Polar metabolites and lipids in vastus lateralis muscle of sedentary adult female F344 rats

Vastus lateralis, a mixed-fibre quadriceps muscle, was taken from 6-month-old female Fischer 344 rats that served as sedentary controls in an endurance-training study. Control rats were placed daily on a stationary treadmill to match handling in the training groups. Powdered tissue was extracted in organic solvent and profiled by hydrophilic interaction chromatography with positive-mode mass spectrometry, which captures amino acids, acylcarnitines, choline compounds and polar lipids.

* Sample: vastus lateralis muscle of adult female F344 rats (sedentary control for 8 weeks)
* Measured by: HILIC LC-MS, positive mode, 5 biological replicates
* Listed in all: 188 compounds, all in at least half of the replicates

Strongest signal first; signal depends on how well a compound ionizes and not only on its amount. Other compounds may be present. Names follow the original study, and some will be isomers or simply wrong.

| compound | found in |
| --- | --- |
| Anserine | 5/5 |
| Leucine | 5/5 |
| Valine | 5/5 |
| Isoleucine | 5/5 |
| Carnitine | 5/5 |
| Phosphocholine | 5/5 |
| Creatine | 5/5 |
| Phenylalanine | 5/5 |
| CAR 2:0 | 5/5 |
| beta-Alanine | 5/5 |
| PC 36:2 | 5/5 |
| PC P-38:7 | 5/5 |
| Taurine | 5/5 |
| PE 40:6 | 5/5 |
| PE P-38:7 | 5/5 |
| Tyrosine | 5/5 |
| PE P-38:5 | 5/5 |
| PE P-40:7 | 5/5 |
| SM with a 18:0 acyl chain | 5/5 |
| Tryptophan | 5/5 |
| ADMA | 5/5 |
| Betaine | 5/5 |
| PE 38:4 | 5/5 |
| SDMA | 5/5 |
| PE 38:6 | 5/5 |
| PE 36:2 | 5/5 |
| Glutamine | 5/5 |
| Pantothenic acid | 5/5 |
| GABA | 5/5 |
| Adenosine | 5/5 |
| Nicotinamide | 5/5 |
| Creatinine | 5/5 |
| PE 36:4 | 5/5 |
| SM 34:1;O2 | 5/5 |
| PC 34:3 | 5/5 |
| LPC 16:0 | 5/5 |
| PE 34:2 | 5/5 |
| Glycerophosphocholine | 5/5 |
| Gamma-butyrobetaine | 5/5 |
| PC O-36:5 | 5/5 |
| PC 30:0 | 5/5 |
| N1-Acetylspermidine | 5/5 |
| Proline | 5/5 |
| Choline | 5/5 |
| Histamine | 5/5 |
| Pantothenol | 5/5 |
| Arginine | 5/5 |
| Lysine | 5/5 |
| Thymidine | 5/5 |
| Histidine | 5/5 |
| LPC 18:0 | 5/5 |
| N6,N6,N6-Trimethyllysine | 5/5 |
| PC O-34:3 | 5/5 |
| SM with a 18:1 acyl chain | 5/5 |
| PC 32:2 | 5/5 |
| PE P-36:5 | 5/5 |
| Alanine | 5/5 |
| PE 34:0 | 5/5 |
| CAR 4:0 | 5/5 |
| CAR 16:0 | 5/5 |
| 5'-Methylthioadenosine | 5/5 |
| LPC 16:1 | 5/5 |
| Biliverdin | 5/5 |
| PE P-34:2 | 5/5 |
| LPC 18:3 | 5/5 |
| N-Acetylaspartic acid | 5/5 |
| 3-Guanidinopropionic acid | 5/5 |
| LPE 20:4 | 5/5 |
| Glutamic acid | 5/5 |
| PE P-34:3 | 5/5 |
| PE P-36:3 | 5/5 |
| CAR 4:0;OH | 5/5 |
| Cer 18:1;O2/24:1 | 5/5 |
| Phytosphingosine | 5/5 |
| Proline betaine | 5/5 |
| CAR 3:0 | 5/5 |
| Inosine | 5/5 |
| Uric acid | 5/5 |
| 3-Methylhistidine | 5/5 |
| Cystine | 5/5 |
| LPC 14:0 | 5/5 |
| 1-Methylnicotinamide | 5/5 |
| CAR 18:1 | 5/5 |
| SM 38:1;O2 | 5/5 |
| CAR 18:2 | 5/5 |
| SM 40:1;O2 | 5/5 |
| PC 34:4 | 5/5 |
| Methionine sulfoxide | 5/5 |
| Deoxycytidine | 5/5 |
| LPC 18:2 | 5/5 |
| Citrulline | 5/5 |
| Urocanic acid | 5/5 |
| 1-Methylhistidine | 5/5 |
| LPE 18:0 | 5/5 |
| CAR DC 3:0;Me | 5/5 |
| LPC 20:1 | 5/5 |
| DG 34:1 | 5/5 |
| Cytidine | 5/5 |
| Methionine | 5/5 |
| Glycine | 5/5 |
| LPE 22:6 | 5/5 |
| CAR 14:0 | 5/5 |
| 1-Methylhistamine | 5/5 |
| Hydroxyproline | 5/5 |
| Sphingosine | 5/5 |
| LPC 22:6 | 5/5 |
| Glutathione | 5/5 |
| CAR 5:0 | 5/5 |
| N-Acetylputrescine | 5/5 |
| Linoleoyl ethanolamide | 5/5 |
| LPC 24:0 | 5/5 |
| SM 34:2;O2 | 5/5 |
| Asparagine | 5/5 |
| LPC P-18:1 | 5/5 |
| Cer 18:1;O2/16:0 | 5/5 |
| Glutamyl-lysine | 5/5 |
| 5-Methylcytosine | 5/5 |
| LPC 18:1 | 5/5 |
| CAR 14:1 | 5/5 |
| CAR 18:0 | 5/5 |
| LPC 22:4 | 5/5 |
| Threonine | 5/5 |
| S-Adenosylmethionine | 5/5 |
| NMMA | 5/5 |
| CAR 3:0;DC | 5/5 |
| 5-Methylcytidine | 5/5 |
| PS P-36:2 | 5/5 |
| Serine | 5/5 |
| N-Acetylornithine | 5/5 |
| Trigonelline | 5/5 |
| LPE 16:0 | 5/5 |
| CAR 12:0 | 5/5 |
| N4-Acetylcytidine | 5/5 |
| 4-Guanidinobutanoic acid | 5/5 |
| Ornithine | 5/5 |
| Hypotaurine | 5/5 |
| Arachidoyl ethanolamide | 5/5 |
| Imidazolepropionic acid | 5/5 |
| Kynurenic acid | 5/5 |
| Serotonin | 5/5 |
| CAR 8:0 | 5/5 |
| LPC 20:4 | 5/5 |
| LPC 20:3 | 5/5 |
| PS P-36:3 | 5/5 |
| CAR 14:2 | 5/5 |
| Dimethylglycine | 5/5 |
| CAR 10:0 | 5/5 |
| LPC 22:5 | 5/5 |
| CAR 6:0 | 5/5 |
| Allantoin | 5/5 |
| N1-Methyl-2-pyridone-5-carboxamide | 5/5 |
| N6-Methyllysine | 5/5 |
| Guanosine | 5/5 |
| 1-Methyladenosine | 5/5 |
| Acetylcholine | 5/5 |
| LPC P-16:1 | 5/5 |
| LPE 20:0 | 5/5 |
| Thiamine | 5/5 |
| Pipecolic acid | 5/5 |
| CAR 18:1;OH | 5/5 |
| CAR 12:1 | 5/5 |
| CAR 5:1 | 5/5 |
| Aspartic acid | 5/5 |
| Sphinganine | 5/5 |
| CAR 16:0;OH | 5/5 |
| 3-Methylhistamine | 5/5 |
| Homoarginine | 5/5 |
| 7-Methylguanine | 5/5 |
| N-Lauroylglycine | 5/5 |
| LPE 18:1 | 5/5 |
| Xanthine | 5/5 |
| CAR 20:4 | 5/5 |
| S-Methylcysteine S-oxide | 5/5 |
| CAR 7:0 | 5/5 |
| N-Methylproline | 5/5 |
| Imidazoleacetic acid | 5/5 |
| Pyridoxamine | 5/5 |
| Pro-Gly | 5/5 |
| Methylguanidine | 5/5 |
| LPE 18:2 | 5/5 |
| N-alpha-Acetylarginine | 5/5 |
| Putrescine | 5/5 |
| Acisoga | 5/5 |
| N-Acetylhistamine | 5/5 |
| Guanidoacetic acid | 5/5 |
| CAR 20:0 | 3/5 |
| N-Acetylleucine | 5/5 |
| N-Carbamoyl-beta-alanine | 5/5 |

Anserine, the methylated histidine dipeptide that buffers protons in rodent muscle, leads the list, followed by the branched-chain amino acids leucine, valine and isoleucine, then carnitine, phosphocholine and creatine, with acetylcarnitine (CAR 2:0) ninth, as expected for a tissue that oxidises fat and stores phosphocreatine. Ether-linked PE and PC species such as PE P-38:7 and PC P-38:7 appear in the upper part of the list, consistent with the plasmalogen-rich membranes of muscle.